## PA3270 (N-acetyltransferase domain-containing protein), Pseudomonas aeruginosa

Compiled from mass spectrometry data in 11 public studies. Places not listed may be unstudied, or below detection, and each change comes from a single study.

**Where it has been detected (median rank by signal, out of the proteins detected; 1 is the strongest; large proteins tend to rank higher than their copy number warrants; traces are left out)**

cultured cells  no. 990 of 2800 (9 studies, middle half 920 to 1400)
cultured cells (Pseudomonas aeruginosa with Pseudomonas phage WCHPA-P1)  no. 1300 of 3400 (1 study)
cultured cells (Pseudomonas aeruginosa with Pseudomonas phage phiKZ)  no. 2200 of 3300 (1 study)
intracellular in epithelial cells (Pseudomonas aeruginosa with Homo sapiens)  no. 2800 of 4200 (1 study)

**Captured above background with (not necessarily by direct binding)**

probe-labelled, biotin-enriched proteins from Pseudomonas aeruginosa PAO1 cells; heme probe IW02 vs DMSO: 2.1x (n=4)